ZEAMMB73_Zm00001d028260 (Glutamine synthetase), Zea mays

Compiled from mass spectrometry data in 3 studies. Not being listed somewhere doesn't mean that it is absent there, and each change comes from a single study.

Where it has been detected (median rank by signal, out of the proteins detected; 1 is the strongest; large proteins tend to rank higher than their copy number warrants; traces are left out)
* callus — no. 380 of 1400 (1 study)
* root — no. 1600 of 5200 (1 study)

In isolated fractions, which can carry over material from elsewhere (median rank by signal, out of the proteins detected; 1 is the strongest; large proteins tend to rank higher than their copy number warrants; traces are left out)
* root apoplast, apoplastic fluid — no. 49 of 1200 (1 study)

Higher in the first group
* callus induced in culture from immature zygotic embryos of maize Tuxpeño VS-535 vs immature zygotic embryos of maize Tuxpeño VS-535; callus induced from immature embryo (one month) vs immature embryo: quantified only in Callus from immature (n=3)
* callus induced in culture from mature zygotic embryos of maize Tuxpeño VS-535 vs mature zygotic embryos of maize Tuxpeño VS-535; callus induced from mature embryo (one month) vs mature embryo: quantified only in Callus from mature (n=3)
* roots of greenhouse-grown maize plants inoculated with Andropogon virginicus soil rhizobiota; live vs autoclaved Andropogon inoculum, both under drought: 1.7x (n=3)
* roots of greenhouse-grown maize plants inoculated with Andropogon virginicus soil rhizobiota; live vs autoclaved Andropogon inoculum, both under ambient moisture: 2.6x (n=3)